**Metabolites in urine of people with lung cancer more than 12 weeks before death (reversed-phase LC-MS, negative ion mode)**

Spot urine samples were collected from adults with incurable lung cancer in hospitals and hospices in North West England. Each patient's sample closest to death was analysed, and the time before death was assigned once death had occurred. These samples come from patients whose final sample was collected more than twelve weeks before death. Diet was not controlled, and the urine was analysed without correction for how concentrated it was.

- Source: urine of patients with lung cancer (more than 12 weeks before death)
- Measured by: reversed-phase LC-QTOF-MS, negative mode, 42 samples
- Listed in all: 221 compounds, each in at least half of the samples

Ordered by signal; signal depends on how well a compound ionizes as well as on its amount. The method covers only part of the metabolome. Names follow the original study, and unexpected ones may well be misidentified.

name,detected in
Citric acid,42/42
Hippuric acid,42/42
Glucose,42/42
Mannose,42/42
Isocitric acid,42/42
Galactose,42/42
myo-Inositol,42/42
Gluconic acid,42/42
Arabinose,42/42
Lyxose,42/42
Uric acid,42/42
Ribose,42/42
3-Hydroxy-3-methylglutaric acid,42/42
4-Pyridoxic acid,42/42
2-Oxoglutaric acid,42/42
Galacturonic acid,42/42
Glucuronic acid,42/42
Acetoacetic acid,42/42
Citramalic acid,42/42
Quinic acid,42/42
Ethylmalonic acid,42/42
trans-Aconitic acid,42/42
Pyroglutamic acid,42/42
4-Methyl-2-oxovaleric acid,42/42
Dehydroascorbic acid,42/42
Mannitol,42/42
4-Acetamidobutanoic acid,42/42
Galactaric acid,42/42
Succinic acid,42/42
Glucuronolactone,42/42
Methylglyoxal,42/42
2-Hydroxybutyric acid,42/42
4-Hydroxyphenyllactic acid,42/42
Creatinine,42/42
Phenylacetic acid,41/42
2-Deoxyglucose,42/42
Rhamnose,42/42
Gulonolactone,42/42
Methyl N-(2-methylbutyryl)glycine,42/42
N-Acetylneuraminic acid,42/42
Maltose,42/42
Sucrose,42/42
Maleic acid,42/42
Fumaric acid,42/42
Melibiose,42/42
Lactose,42/42
Malic acid,42/42
Suberic acid,42/42
Tartaric acid,42/42
D-Aspartic acid,42/42
Pimelic acid,40/42
Tryptophan,42/42
Pantothenic acid,42/42
Taurine,42/42
Fucose,42/42
N-Acetylaspartic acid,42/42
Tyrosine,42/42
Vanillylmandelic acid,42/42
Glutamine,42/42
"2',4'-Dihydroxyacetophenone",42/42
N-Acetylasparagine,42/42
Itaconic acid,42/42
Allantoin,42/42
Xylitol,42/42
Arabitol,42/42
Ribitol,42/42
Phenylalanine,41/42
Kynurenic acid,42/42
N-Acetylphenylalanine,42/42
Histidine,29/42
Theophylline,42/42
N-Acetylglutamic acid,42/42
3-Hydroxyphenylacetic acid,42/42
N-Acetylmannosamine,42/42
Xanthine,42/42
Homovanillic acid,42/42
Cystathionine,42/42
N-Acetylglucosamine,41/42
Imidazoleacetic acid,42/42
Glyceric acid,42/42
N-Acetylserine,42/42
4-Hydroxybenzoic acid,42/42
Hypoxanthine,41/42
5-Hydroxytryptophan,35/42
"2,5-Dihydroxybenzaldehyde",42/42
N-Acetylleucine,41/42
Thymidine,42/42
3-Hydroxybenzaldehyde,42/42
3-Methylglutaric acid,42/42
Serine,42/42
N-Acetylmethionine,42/42
"2,3-Pyridinedicarboxylic acid",42/42
Malonic acid,42/42
Methylglutaric acid,42/42
Ketoleucine,38/42
5-Hydroxyindoleacetic acid,41/42
2-Oxoadipic acid,42/42
Threonine,41/42
Allothreonine,41/42
Homoserine,41/42
Glycerol 2-phosphate,42/42
Glycerol phosphate,42/42
N-Methylglutamic acid,42/42
2-Aminoadipic acid,41/42
Raffinose,42/42
Methyl beta-D-galactoside,41/42
Asparagine,42/42
3-(2-Hydroxyphenyl)propionic acid,42/42
Xanthosine,42/42
N-Acetyltyrosine,42/42
Ferulic acid,42/42
Guanidinosuccinic acid,42/42
Glyoxylic acid,42/42
Succinylacetone,42/42
Urocanic acid,42/42
3-Methyl-2-oxovaleric acid,30/42
N-Acetyltryptophan,41/42
Erythritol,42/42
Stachyose,42/42
Leucine,41/42
Norleucine,41/42
Cystine,41/42
Sarcosine,42/42
Benzoic acid,42/42
N-Acetylalanine,38/42
Glucosamine,42/42
"3,4-Dihydroxyphenylacetic acid",42/42
3-Hydroxybenzyl alcohol,34/42
Gentisic acid,36/42
Nicotinic acid,42/42
Monoethyl malonate,42/42
Sorbic acid,42/42
N-Acetylcysteine,42/42
4-Hydroxyphenylacetic acid,42/42
Glucosamine 6-phosphate,42/42
5-Aminolevulinic acid,40/42
cis-4-Hydroxy-D-proline,41/42
Trigonelline,42/42
Acetyllysine,41/42
Kynurenine,39/42
cAMP,39/42
Inosine,38/42
Riboflavin,29/42
Shikimic acid,42/42
3-Hydroxyanthranilic acid,32/42
3-Amino-4-hydroxybenzoic acid,41/42
3-Hydroxykynurenine,39/42
FAD,42/42
Carnosine,42/42
4-Guanidinobutanoic acid,40/42
Norvaline,41/42
Valine,41/42
3-Ureidopropionic acid,41/42
Salicylic acid,42/42
Aceturic acid,42/42
Homocystine,42/42
4-Hydroxyproline,42/42
Cortisol,42/42
Fumarylacetone,42/42
Glucose 6-phosphate,42/42
Dihydroxyacetone phosphate,42/42
3-Dehydroshikimic acid,42/42
Isoleucine,42/42
"3,4-Dihydroxybenzoic acid",30/42
O-Succinylhomoserine,42/42
Anserine,42/42
UMP,42/42
Carnitine,36/42
N-Formylglycine,42/42
Lysine,41/42
Methyl vanillate,42/42
beta-Alanine,42/42
S-Adenosylhomocysteine,42/42
Arginine,41/42
Glycocholic acid,34/42
Phosphoethanolamine,41/42
Cholic acid,28/42
Cysteinesulfinic acid,42/42
Hydroxytyrosol,28/42
Glycyl-prolyl-hydroxyproline,39/42
Indole-3-acetic acid,29/42
Aspartic acid,42/42
Cytidine,38/42
1-Methyladenosine,42/42
Dihydrofolic acid,42/42
2-Aminoethylphosphonic acid,38/42
Palmitoleic acid,42/42
Caffeic acid,21/42
Folic acid,42/42
3-O-Methyldopa,39/42
5-Hydroxymethyluracil,42/42
3-Mercaptopyruvic acid,42/42
Tyrosol,32/42
"2',3'-Cyclic CMP",37/42
Cysteic acid,39/42
Phosphoenolpyruvic acid,42/42
Deoxycytidine,42/42
Aminobutyric acid,42/42
Thymine,42/42
Dihydroorotic acid,42/42
Citrulline,42/42
S-Carboxymethyl-L-cysteine,42/42
Allotetrahydrocortisol,42/42
Guanosine,42/42
Biotin,24/42
"3,4-Dihydroxymandelic acid",42/42
Adenosine,42/42
UDP-galactose,42/42
UDP-glucose,42/42
Hydroxylysine,38/42
"5,6-Dimethylbenzimidazole",42/42
Orotic acid,41/42
cGMP,30/42
Pyridoxine,42/42
Pyridoxal,42/42
Ornithine,39/42
Glucosaminic acid,37/42
N-Acetylserotonin,22/42
AMP,42/42
Diaminopimelic acid,42/42
CDP-choline,42/42

Sugar isomers share a mass and often co-elute, so individual sugar names are tentative. Several compounds, such as quinic acid, shikimic acid and ferulic acid, come from plant foods and drinks and reflect diet.